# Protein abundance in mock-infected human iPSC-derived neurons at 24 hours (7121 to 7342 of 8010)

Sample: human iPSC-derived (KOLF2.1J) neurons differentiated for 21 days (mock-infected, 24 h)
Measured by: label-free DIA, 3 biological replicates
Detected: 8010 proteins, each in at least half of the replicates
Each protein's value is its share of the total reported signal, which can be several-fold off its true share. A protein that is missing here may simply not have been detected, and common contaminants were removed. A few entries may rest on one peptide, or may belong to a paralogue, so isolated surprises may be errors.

| Rank | Gene | Protein id | Amount (ppm) | Found in |
| --- | --- | --- | --- | --- |
| 7121 | TNFRSF1A | P19438 | 2.4 | 3/3 |
| 7122 | EZH2 | Q15910 | 2.4 | 3/3 |
| 7123 | SPRED2 | Q7Z698 | 2.4 | 2/3 |
| 7124 | ELP6 | Q0PNE2 | 2.4 | 2/3 |
| 7125 | PALS1 | Q8N3R9 | 2.4 | 3/3 |
| 7126 | ROS1 | P08922 | 2.4 | 2/3 |
| 7127 | GIGYF1 | O75420 | 2.4 | 3/3 |
| 7128 | EDRF1 | Q3B7T1 | 2.4 | 3/3 |
| 7129 | PARD6A | Q9NPB6 | 2.4 | 2/3 |
| 7130 | AMY1A/AMY1C/AMY2A/… | P0DUB6 | 2.4 | 3/3 |
| 7131 | ALKBH8 | Q96BT7 | 2.4 | 3/3 |
| 7132 | RPAP2 | Q8IXW5 | 2.4 | 3/3 |
| 7133 | AGFG2 | O95081 | 2.4 | 2/3 |
| 7134 | GCC2 | Q8IWJ2 | 2.4 | 3/3 |
| 7135 | LENG8 | Q96PV6 | 2.4 | 3/3 |
| 7136 | LRRN1 | Q6UXK5 | 2.4 | 3/3 |
| 7137 | PCDHA9 | Q9Y5H5 | 2.4 | 3/3 |
| 7138 | ANXA11 | P50995 | 2.4 | 2/3 |
| 7139 | PEX10 | O60683 | 2.4 | 3/3 |
| 7140 | RAB40B/RAB40C | Q12829 | 2.4 | 2/3 |
| 7141 | RNF139 | Q8WU17 | 2.4 | 3/3 |
| 7142 | NR2C2AP | Q86WQ0 | 2.4 | 2/3 |
| 7143 | LAMTOR4 | Q0VGL1 | 2.4 | 2/3 |
| 7144 | TH | P07101 | 2.4 | 3/3 |
| 7145 | BAIAP3 | O94812 | 2.4 | 3/3 |
| 7146 | SECISBP2L | Q93073 | 2.4 | 3/3 |
| 7147 | ZWILCH | Q9H900 | 2.4 | 3/3 |
| 7148 | TRGC2/TRGC1 | P03986 | 2.4 | 3/3 |
| 7149 | GID8 | Q9NWU2 | 2.4 | 3/3 |
| 7150 | STOX2 | Q9P2F5 | 2.4 | 3/3 |
| 7151 | DDA1 | Q9BW61 | 2.4 | 2/3 |
| 7152 | RIOK2 | Q9BVS4 | 2.4 | 3/3 |
| 7153 | TRAF3IP1 | Q8TDR0 | 2.4 | 3/3 |
| 7154 | YBX2 | Q9Y2T7 | 2.4 | 3/3 |
| 7155 | EPHA8 | P29322 | 2.4 | 3/3 |
| 7156 | NSMCE2 | Q96MF7 | 2.4 | 3/3 |
| 7157 | R3HDM1 | Q15032 | 2.4 | 2/3 |
| 7158 | FAM185A | Q8N0U4 | 2.4 | 3/3 |
| 7159 | NEK4 | P51957 | 2.4 | 3/3 |
| 7160 | HSF1 | Q00613 | 2.3 | 3/3 |
| 7161 | PAPOLG | Q9BWT3 | 2.3 | 3/3 |
| 7162 | PPDPF | Q9H3Y8 | 2.3 | 2/3 |
| 7163 | CEP85 | Q6P2H3 | 2.3 | 3/3 |
| 7164 | ZFC3H1 | O60293 | 2.3 | 3/3 |
| 7165 | CWC25 | Q9NXE8 | 2.3 | 3/3 |
| 7166 | BSDC1 | Q9NW68 | 2.3 | 3/3 |
| 7167 | MFSD14A | Q96MC6 | 2.3 | 3/3 |
| 7168 | ARHGEF10 | O15013 | 2.3 | 3/3 |
| 7169 | AMOTL2 | Q9Y2J4 | 2.3 | 3/3 |
| 7170 | RTN4R | Q9BZR6 | 2.3 | 3/3 |
| 7171 | PLEKHG3 | A1L390 | 2.3 | 3/3 |
| 7172 | SCARB1 | Q8WTV0 | 2.3 | 3/3 |
| 7173 | ATF7/ATF2 | P17544 | 2.3 | 3/3 |
| 7174 | GALR1 | P47211 | 2.3 | 3/3 |
| 7175 | TUBGCP6 | Q96RT7 | 2.3 | 3/3 |
| 7176 | BAP1 | Q92560 | 2.3 | 3/3 |
| 7177 | PLTP | P55058 | 2.3 | 2/3 |
| 7178 | MBIP | Q9NS73 | 2.3 | 3/3 |
| 7179 | JAK2 | O60674 | 2.3 | 3/3 |
| 7180 | CDK2 | P24941 | 2.3 | 3/3 |
| 7181 | SUZ12 | Q15022 | 2.3 | 3/3 |
| 7182 | RSRC1 | Q96IZ7 | 2.3 | 2/3 |
| 7183 | ARHGAP28 | Q9P2N2 | 2.3 | 2/3 |
| 7184 | ZNF791 | Q3KP31 | 2.3 | 3/3 |
| 7185 | PIGW | Q7Z7B1 | 2.3 | 3/3 |
| 7186 | ITGA1 | P56199 | 2.3 | 3/3 |
| 7187 | NUS1 | Q96E22 | 2.3 | 3/3 |
| 7188 | CNGA3 | Q16281 | 2.3 | 3/3 |
| 7189 | GJC1 | P36383 | 2.3 | 3/3 |
| 7190 | TADA1 | Q96BN2 | 2.3 | 3/3 |
| 7191 | MTURN | Q8N3F0 | 2.3 | 2/3 |
| 7192 | KCNH7 | Q9NS40 | 2.3 | 3/3 |
| 7193 | ZNF362 | Q5T0B9 | 2.3 | 3/3 |
| 7194 | ZNF593 | O00488 | 2.3 | 3/3 |
| 7195 | PYROXD1 | Q8WU10 | 2.3 | 3/3 |
| 7196 | DOCK5 | Q9H7D0 | 2.3 | 3/3 |
| 7197 | DNAL4 | O96015 | 2.3 | 2/3 |
| 7198 | KAT5 | Q92993 | 2.3 | 3/3 |
| 7199 | CENPB | P07199 | 2.3 | 2/3 |
| 7200 | KCNIP4 | Q6PIL6 | 2.3 | 3/3 |
| 7201 | NSUN3 | Q9H649 | 2.3 | 3/3 |
| 7202 | HPS3 | Q969F9 | 2.3 | 3/3 |
| 7203 | TMEM179 | Q6ZVK1 | 2.3 | 2/3 |
| 7204 | GFER | P55789 | 2.3 | 3/3 |
| 7205 | PTPN21 | Q16825 | 2.3 | 2/3 |
| 7206 | SLC35A2 | P78381 | 2.2 | 2/3 |
| 7207 | PDSS2 | Q86YH6 | 2.2 | 3/3 |
| 7208 | ING2 | Q9H160 | 2.2 | 3/3 |
| 7209 | KAT6A | Q92794 | 2.2 | 3/3 |
| 7210 | BAG4 | O95429 | 2.2 | 2/3 |
| 7211 | MFSD6 | Q6ZSS7 | 2.2 | 2/3 |
| 7212 | SESN1 | Q9Y6P5 | 2.2 | 3/3 |
| 7213 | NAF1 | Q96HR8 | 2.2 | 3/3 |
| 7214 | ZFYVE21 | Q9BQ24 | 2.2 | 2/3 |
| 7215 | TRMT61B | Q9BVS5 | 2.2 | 2/3 |
| 7216 | CDK18 | Q07002 | 2.2 | 3/3 |
| 7217 | ARID4B/ARID4A | Q4LE39 | 2.2 | 3/3 |
| 7218 | RUNX1T1/CBFA2T2 | Q06455 | 2.2 | 3/3 |
| 7219 | NPTXR | O95502 | 2.2 | 3/3 |
| 7220 | HERC3 | Q15034 | 2.2 | 3/3 |
| 7221 | GLRB | P48167 | 2.2 | 3/3 |
| 7222 | CCNT2 | O60583 | 2.2 | 3/3 |
| 7223 | APPBP2 | Q92624 | 2.2 | 3/3 |
| 7224 | MTERF2 | Q49AM1 | 2.2 | 3/3 |
| 7225 | ZFAND5 | O76080 | 2.2 | 3/3 |
| 7226 | APH1B | Q8WW43 | 2.2 | 2/3 |
| 7227 | TMEM62 | Q0P6H9 | 2.2 | 3/3 |
| 7228 | DNTTIP1 | Q9H147 | 2.2 | 2/3 |
| 7229 | MIEF2 | Q96C03 | 2.2 | 3/3 |
| 7230 | CEP43 | O95684 | 2.2 | 2/3 |
| 7231 | HLA-C | P10321 | 2.2 | 3/3 |
| 7232 | BEND4 | Q6ZU67 | 2.2 | 3/3 |
| 7233 | ARMCX4 | Q5H9R4 | 2.2 | 3/3 |
| 7234 | SLC35G2 | Q8TBE7 | 2.2 | 3/3 |
| 7235 | SLC45A1 | Q9Y2W3 | 2.2 | 2/3 |
| 7236 | ANKRD11 | Q6UB99 | 2.2 | 3/3 |
| 7237 | BTBD10 | Q9BSF8 | 2.2 | 3/3 |
| 7238 | SDF4 | Q9BRK5 | 2.2 | 3/3 |
| 7239 | KLHDC9 | Q8NEP7 | 2.2 | 2/3 |
| 7240 | ANKH | Q9HCJ1 | 2.2 | 3/3 |
| 7241 | PLCD3 | Q8N3E9 | 2.2 | 3/3 |
| 7242 | TOP2A | P11388 | 2.2 | 2/3 |
| 7243 | SLC35E3 | Q7Z769 | 2.2 | 3/3 |
| 7244 | MSANTD4 | Q8NCY6 | 2.2 | 3/3 |
| 7245 | ZNF728/ZNF208/ZNF676/… | P0DKX0 | 2.2 | 3/3 |
| 7246 | SALL2/SALL3/SALL1 | Q9Y467 | 2.2 | 3/3 |
| 7247 | UNKL | Q9H9P5 | 2.1 | 3/3 |
| 7248 | PCDHAC2 | Q9Y5I4 | 2.1 | 3/3 |
| 7249 | MDGA2 | Q7Z553 | 2.1 | 3/3 |
| 7250 | TAF2 | Q6P1X5 | 2.1 | 3/3 |
| 7251 | ZDHHC7 | Q9NXF8 | 2.1 | 3/3 |
| 7252 | KCNT2 | Q6UVM3 | 2.1 | 3/3 |
| 7253 | CHCHD4 | Q8N4Q1 | 2.1 | 3/3 |
| 7254 | GXYLT1 | Q4G148 | 2.1 | 3/3 |
| 7255 | IFNGR1 | P15260 | 2.1 | 3/3 |
| 7256 | SLC4A2 | P04920 | 2.1 | 3/3 |
| 7257 | PLPPR5 | Q32ZL2 | 2.1 | 3/3 |
| 7258 | STIMATE | Q86TL2 | 2.1 | 2/3 |
| 7259 | AKAP11 | Q9UKA4 | 2.1 | 3/3 |
| 7260 | KDM6A | O15550 | 2.1 | 3/3 |
| 7261 | CNOT6L | Q96LI5 | 2.1 | 3/3 |
| 7262 | CCDC97 | Q96F63 | 2.1 | 3/3 |
| 7263 | TRIM16/TRIM16L | O95361 | 2.1 | 2/3 |
| 7264 | NTAN1 | Q96AB6 | 2.1 | 3/3 |
| 7265 | IFT80 | Q9P2H3 | 2.1 | 3/3 |
| 7266 | PRKD1 | Q15139 | 2.1 | 2/3 |
| 7267 | FAM53C | Q9NYF3 | 2.1 | 2/3 |
| 7268 | RUSC2 | Q8N2Y8 | 2.1 | 3/3 |
| 7269 | TTC17 | Q96AE7 | 2.1 | 3/3 |
| 7270 | HGH1 | Q9BTY7 | 2.1 | 2/3 |
| 7271 | AGA | P20933 | 2.1 | 3/3 |
| 7272 | EZH1 | Q92800 | 2.1 | 3/3 |
| 7273 | SUCO | Q9UBS9 | 2.1 | 3/3 |
| 7274 | MAGEH1 | Q9H213 | 2.1 | 3/3 |
| 7275 | SLC39A9 | Q9NUM3 | 2.1 | 3/3 |
| 7276 | ST3GAL5 | Q9UNP4 | 2.1 | 3/3 |
| 7277 | DYNLT2B | Q8WW35 | 2.1 | 3/3 |
| 7278 | GID4 | Q8IVV7 | 2.1 | 3/3 |
| 7279 | NYNRIN | Q9P2P1 | 2.1 | 3/3 |
| 7280 | S100A13 | Q99584 | 2.1 | 2/3 |
| 7281 | COMMD6 | Q7Z4G1 | 2.1 | 2/3 |
| 7282 | FAM32A | Q9Y421 | 2.1 | 2/3 |
| 7283 | BRPF3 | Q9ULD4 | 2.1 | 2/3 |
| 7284 | SNX25 | Q9H3E2 | 2.1 | 2/3 |
| 7285 | GFRA3 | O60609 | 2.1 | 3/3 |
| 7286 | LMO4 | P61968 | 2.1 | 3/3 |
| 7287 | NSMAF | Q92636 | 2.1 | 3/3 |
| 7288 | STK11IP | Q8N1F8 | 2 | 3/3 |
| 7289 | NUAK1 | O60285 | 2 | 2/3 |
| 7290 | SLC19A1 | P41440 | 2 | 3/3 |
| 7291 | FAM241A | Q8N8J7 | 2 | 3/3 |
| 7292 | RCOR1 | Q9UKL0 | 2 | 2/3 |
| 7293 | ZNF644 | Q9H582 | 2 | 3/3 |
| 7294 | KLF12 | Q9Y4X4 | 2 | 3/3 |
| 7295 | MEX3C | Q5U5Q3 | 2 | 3/3 |
| 7296 | FABP7 | O15540 | 2 | 3/3 |
| 7297 | LIFR | P42702 | 2 | 2/3 |
| 7298 | USP42 | Q9H9J4 | 2 | 3/3 |
| 7299 | BUB1 | O43683 | 2 | 2/3 |
| 7300 | BARGIN/SH3BP1 | Q6ZT62 | 2 | 2/3 |
| 7301 | ZNF451 | Q9Y4E5 | 2 | 3/3 |
| 7302 | REL | Q04864 | 2 | 3/3 |
| 7303 | BRD8 | Q9H0E9 | 2 | 2/3 |
| 7304 | RENBP | P51606 | 2 | 3/3 |
| 7305 | ACAD11 | Q709F0 | 2 | 3/3 |
| 7306 | TMEM161A | Q9NX61 | 2 | 3/3 |
| 7307 | GRM4 | Q14833 | 2 | 3/3 |
| 7308 | NDFIP2 | Q9NV92 | 2 | 3/3 |
| 7309 | UBE2G2 | P60604 | 2 | 2/3 |
| 7310 | GTPBP8 | Q8N3Z3 | 2 | 3/3 |
| 7311 | SPTB | P11277 | 2 | 3/3 |
| 7312 | SPINDOC | Q9BUA3 | 2 | 3/3 |
| 7313 | BRINP2 | Q9C0B6 | 2 | 3/3 |
| 7314 | ANKRD34A | Q69YU3 | 2 | 3/3 |
| 7315 | IFI27L2 | Q9H2X8 | 2 | 3/3 |
| 7316 | DNAJA4 | Q8WW22 | 2 | 3/3 |
| 7317 | DDX59 | Q5T1V6 | 2 | 3/3 |
| 7318 | ELMOD1 | Q8N336 | 2 | 3/3 |
| 7319 | GAL3ST3 | Q96A11 | 2 | 2/3 |
| 7320 | TIRAP | P58753 | 2 | 3/3 |
| 7321 | CDKN2D | P55273 | 2 | 2/3 |
| 7322 | ZNF423 | Q2M1K9 | 2 | 3/3 |
| 7323 | HAPSTR1 | Q14CZ0 | 2 | 3/3 |
| 7324 | KLHL13 | Q9P2N7 | 2 | 2/3 |
| 7325 | PCNT | O95613 | 2 | 3/3 |
| 7326 | RIF1 | Q5UIP0 | 2 | 3/3 |
| 7327 | PET100 | P0DJ07 | 2 | 2/3 |
| 7328 | TBX3 | O15119 | 2 | 3/3 |
| 7329 | TRAK2 | O60296 | 1.9 | 2/3 |
| 7330 | ACSF2 | Q96CM8 | 1.9 | 2/3 |
| 7331 | CCNL2 | Q96S94 | 1.9 | 3/3 |
| 7332 | NOL8 | Q76FK4 | 1.9 | 3/3 |
| 7333 | BCAN | Q96GW7 | 1.9 | 3/3 |
| 7334 | AGBL5 | Q8NDL9 | 1.9 | 3/3 |
| 7335 | GALNT7 | Q86SF2 | 1.9 | 3/3 |
| 7336 | ASNSD1 | Q9NWL6 | 1.9 | 3/3 |
| 7337 | Q6ZSR9 | Q6ZSR9 | 1.9 | 3/3 |
| 7338 | TEPSIN | Q96N21 | 1.9 | 3/3 |
| 7339 | NXPH4 | O95158 | 1.9 | 3/3 |
| 7340 | TSPAN5 | P62079 | 1.9 | 3/3 |
| 7341 | PKIA | P61925 | 1.9 | 2/3 |
| 7342 | TRAF7 | Q6Q0C0 | 1.9 | 2/3 |